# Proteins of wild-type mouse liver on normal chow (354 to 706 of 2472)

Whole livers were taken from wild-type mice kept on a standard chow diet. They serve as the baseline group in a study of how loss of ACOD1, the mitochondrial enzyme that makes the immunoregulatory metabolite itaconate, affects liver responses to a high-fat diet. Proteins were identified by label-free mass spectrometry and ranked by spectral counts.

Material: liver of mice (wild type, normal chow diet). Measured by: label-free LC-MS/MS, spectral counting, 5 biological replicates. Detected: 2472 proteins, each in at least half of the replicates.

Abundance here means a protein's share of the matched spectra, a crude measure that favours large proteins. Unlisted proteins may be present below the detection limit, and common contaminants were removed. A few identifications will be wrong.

gene_name	amount (%)	detected_in
Aldh1b1	0.069	5/5
Immt	0.069	5/5
Gsta4	0.069	5/5
Tcp1	0.068	5/5
Gatd3	0.068	5/5
Acot1	0.068	5/5
Acad10	0.068	5/5
Copb2	0.067	5/5
Ppia	0.067	5/5
Cct3	0.066	5/5
Lcp1	0.066	5/5
Hspa4	0.066	5/5
Prdx5	0.066	5/5
Sult1d1	0.066	5/5
Abcb11	0.066	5/5
Atp5f1d	0.066	5/5
Trap1	0.066	5/5
Nme2	0.065	5/5
Papss2	0.065	5/5
Abhd14b	0.065	5/5
Rpl9	0.065	5/5
Mogs	0.065	5/5
Eef1g	0.065	5/5
Cbs	0.064	5/5
Eif3c	0.064	5/5
Rps8	0.064	5/5
Msra	0.063	5/5
Psmd1	0.063	5/5
Bckdha	0.063	5/5
Rps3	0.063	5/5
Cbr1	0.063	5/5
Psmd7	0.063	5/5
Psmc4	0.063	5/5
Taldo1	0.063	5/5
Cmpk1	0.063	5/5
Gldc	0.063	5/5
Vcl	0.063	5/5
Ywhae	0.062	5/5
Cyp2a5	0.062	5/5
Gcat	0.062	5/5
Lman1	0.062	5/5
Hmgb1	0.062	5/5
Sephs2	0.062	5/5
Gpd2	0.061	5/5
Gpx1	0.061	5/5
Dhtkd1	0.061	5/5
Mtarc1	0.061	5/5
Fkbp4	0.061	5/5
Ddb1	0.061	5/5
Ndufa10	0.061	5/5
Ehd3	0.061	5/5
Abcc2	0.061	5/5
Lonp2	0.061	5/5
Sec14l4	0.061	5/5
Fgg	0.06	5/5
Crot	0.06	5/5
Acox2	0.06	5/5
Eif4g1	0.059	5/5
Ldhd	0.059	5/5
Acad11	0.059	5/5
Ap2a2	0.059	5/5
Rpl6	0.059	5/5
G3bp1	0.059	5/5
Rpl7	0.058	5/5
Tufm	0.058	5/5
Sec23a	0.058	5/5
Kmo	0.058	5/5
Rps20	0.058	5/5
Ttc38	0.058	5/5
Mccc2	0.058	5/5
Cyp3a13	0.057	5/5
Cox6c	0.057	5/5
Iigp1	0.057	5/5
Qprt	0.056	5/5
Psmc1	0.056	5/5
Actr3	0.056	5/5
H2bc3	0.056	5/5
Pnp	0.056	5/5
Erap1	0.056	5/5
Slco1a1	0.056	5/5
Cluh	0.056	5/5
Hsd3b3	0.055	5/5
Vps35	0.055	5/5
Dnaja1	0.055	5/5
Gstt2	0.055	5/5
Scrn2	0.055	5/5
Fggy	0.055	5/5
Pls3	0.055	5/5
Psme1	0.055	5/5
Pabpc1	0.055	5/5
Arf4	0.055	5/5
Ugt3a2	0.054	5/5
Lta4h	0.054	5/5
Psma2	0.054	5/5
Rpl3	0.054	5/5
Copg1	0.054	5/5
Sec24a	0.054	5/5
Cct4	0.053	5/5
Anxa4	0.053	5/5
Eif3b	0.053	5/5
Pcbd1	0.053	5/5
Rps3a	0.053	5/5
Atp11c	0.053	5/5
Npm1	0.053	5/5
Pm20d1	0.053	5/5
Clybl	0.053	5/5
C4b	0.053	5/5
Eci1	0.053	5/5
Rps9	0.053	5/5
Cox4i1	0.053	5/5
Acss2	0.053	5/5
Ap1b1	0.052	5/5
Kpnb1	0.052	5/5
Pcbp2	0.052	5/5
Sds	0.052	5/5
Psmd12	0.052	5/5
Farsa	0.051	5/5
Hsd3b5	0.051	5/5
Sqor	0.051	5/5
Pebp1	0.051	5/5
Gstt3	0.051	5/5
Ftl1	0.051	5/5
Actr2	0.051	5/5
Hsd17b13	0.05	5/5
Glul	0.05	5/5
Ddx3y	0.05	5/5
Hnrnpk	0.05	5/5
Ptgr3	0.05	5/5
Hebp1	0.05	5/5
Acacb	0.05	5/5
Hoga1	0.05	5/5
Nadk2	0.05	5/5
Ywhaz	0.05	5/5
Asgr1	0.05	5/5
Arpc2	0.05	5/5
Tubb5	0.05	5/5
Akr7a2	0.05	5/5
Dhrs1	0.049	5/5
Psmb3	0.049	5/5
Rpl4	0.049	5/5
Stip1	0.049	5/5
Mettl7b	0.049	5/5
Ubr4	0.048	5/5
Mtch2	0.048	5/5
Gsr	0.048	5/5
Psma1	0.048	5/5
Gpam	0.048	5/5
Psme2	0.048	5/5
Psmd11	0.048	5/5
Cndp2	0.048	5/5
Coasy	0.048	5/5
H2az2	0.048	5/5
Ttpa	0.047	5/5
Opa1	0.047	5/5
Ttr	0.047	5/5
Rpl17	0.047	5/5
Csad	0.047	5/5
Slc25a11	0.047	5/5
Eif5a	0.047	5/5
Rps13	0.047	5/5
Atp2a2	0.047	5/5
Myo1b	0.047	5/5
Qars1	0.047	5/5
Prdx4	0.047	5/5
Psmd3	0.047	5/5
Nudt7	0.047	5/5
Egfr	0.047	5/5
Fermt2	0.047	5/5
Uqcrb	0.047	5/5
Aspdh	0.047	5/5
Ppib	0.046	5/5
Lipa	0.046	5/5
Eif2s1	0.046	5/5
Agmat	0.046	5/5
Uso1	0.046	5/5
Hsdl2	0.046	5/5
Txnrd2	0.046	5/5
Tpmt	0.046	5/5
Ndufa8	0.046	5/5
Agxt	0.046	5/5
Serpina1e	0.045	5/5
Tpp2	0.045	5/5
Gstm2	0.045	5/5
Pdxk	0.045	5/5
Ndufb10	0.045	5/5
Cct7	0.045	5/5
Cyp2d11	0.045	3/5
Amacr	0.045	5/5
Ech1	0.045	5/5
Fech	0.045	5/5
Bbox1	0.045	5/5
Fth1	0.045	5/5
Ppp2r1a	0.045	5/5
Psma7	0.045	5/5
Pnpo	0.045	5/5
Cycs	0.044	5/5
Rack1	0.044	5/5
Nomo1	0.044	5/5
Actn1	0.044	5/5
Ran	0.044	5/5
Ces1c	0.044	5/5
Ube2l3	0.044	5/5
Ndufs3	0.044	5/5
Hsd17b12	0.044	5/5
H6pd	0.044	5/5
Lgals9	0.044	5/5
Rps16	0.044	5/5
Eif4a2	0.044	5/5
Fmo1	0.043	5/5
Cpox	0.043	5/5
Serpina1a	0.043	5/5
Wdr1	0.043	5/5
Cox6a1	0.043	5/5
Pdcd6ip	0.043	5/5
Lman2	0.043	5/5
Dars1	0.043	5/5
Letm1	0.043	5/5
Nit2	0.043	5/5
Hsd3b7	0.043	5/5
Rps4x	0.042	5/5
Slc25a10	0.042	5/5
Gstm6	0.042	5/5
Slco1b2	0.042	5/5
Rps10	0.042	5/5
Coq8a	0.042	5/5
Hint1	0.042	5/5
Gsto1	0.042	5/5
Pdzk1	0.042	5/5
Hint2	0.042	5/5
Plin2	0.042	5/5
Rpl15	0.042	5/5
Otub1	0.042	5/5
Scfd1	0.042	5/5
Kyat3	0.042	5/5
Mpst	0.041	5/5
Dpp3	0.041	5/5
Eif5b	0.041	5/5
Pter	0.041	5/5
Slc25a1	0.041	5/5
Bdh1	0.041	5/5
Nars1	0.041	5/5
Mup3	0.041	5/5
Anpep	0.041	5/5
Cryz	0.041	5/5
Cs	0.041	5/5
Mia3	0.041	5/5
H1-4	0.041	4/5
Prdx2	0.041	5/5
Man2a1	0.041	5/5
Cyc1	0.041	5/5
Vdac3	0.041	5/5
Nucb1	0.041	5/5
Adsl	0.04	5/5
Pa2g4	0.04	5/5
Ppa2	0.04	5/5
Serpinc1	0.04	5/5
Cmbl	0.04	5/5
Vim	0.04	5/5
Scly	0.04	5/5
Psmb2	0.04	5/5
Khsrp	0.04	5/5
Acaa1b	0.04	5/5
Apeh	0.04	5/5
Thnsl2	0.04	5/5
Cap1	0.04	5/5
Upb1	0.04	5/5
Tdo2	0.04	5/5
Anxa2	0.04	5/5
Acadsb	0.04	5/5
Eif3i	0.04	5/5
A1cf	0.039	5/5
Mgll	0.039	5/5
Eif3l	0.039	5/5
Isoc1	0.039	5/5
Sod1	0.039	5/5
Snrnp200	0.039	5/5
Hnrnpab	0.039	5/5
Pmpca	0.039	5/5
Serpina3m	0.039	5/5
Serbp1	0.039	5/5
Psmd13	0.039	5/5
Usp9x	0.039	5/5
Pcyt2	0.039	5/5
Tpm3	0.039	5/5
Nipsnap1	0.038	5/5
Rpl10	0.038	5/5
Slc2a2	0.038	5/5
Psmc6	0.038	5/5
Stard10	0.038	5/5
Eef1d	0.038	5/5
Timm44	0.038	5/5
Nit1	0.038	5/5
Aldh5a1	0.038	5/5
Lrrc59	0.038	5/5
Gpt	0.038	5/5
Stat3	0.038	5/5
Gamt	0.038	5/5
Pon1	0.038	5/5
Lypla1	0.038	5/5
Echdc2	0.037	5/5
Asph	0.037	5/5
Sdhb	0.037	5/5
Acad9	0.037	5/5
Nampt	0.037	5/5
Ncl	0.037	5/5
Ndufa6	0.037	5/5
Nploc4	0.037	5/5
Blmh	0.037	5/5
Acta2	0.036	4/5
Fga	0.036	5/5
Pon2	0.036	5/5
Psmb1	0.036	5/5
Aldh16a1	0.036	5/5
Tmed10	0.036	5/5
Farsb	0.036	5/5
Sars1	0.036	5/5
Rars1	0.036	5/5
Ssr4	0.036	5/5
Rbm47	0.035	5/5
Eif3m	0.035	5/5
Idi1	0.035	5/5
Etnppl	0.035	5/5
Cops4	0.035	5/5
Glyctk	0.035	5/5
Cyb5b	0.035	5/5
Ugt3a1	0.035	5/5
Prep	0.035	5/5
Mug2	0.035	5/5
Ide	0.035	5/5
Vps29	0.035	5/5
Psmd14	0.035	5/5
Cyp4f14	0.035	5/5
Park7	0.034	5/5
Ctnna1	0.034	5/5
Dnm1l	0.034	5/5
Slc25a4	0.034	3/5
Gstk1	0.034	5/5
Acsm5	0.034	5/5
Pbld2	0.034	5/5
Atp6v1a	0.034	5/5
Abcc6	0.034	5/5
Sar1b	0.034	5/5
Cyp8b1	0.034	5/5
Mybbp1a	0.034	5/5
Pgd	0.034	5/5
Phyh	0.034	5/5
Mvp	0.034	5/5
Dlat	0.034	5/5
Serpinf2	0.034	5/5
Dnajc3	0.033	5/5
Iah1	0.033	5/5
Hmgcs1	0.033	5/5
Atic	0.033	5/5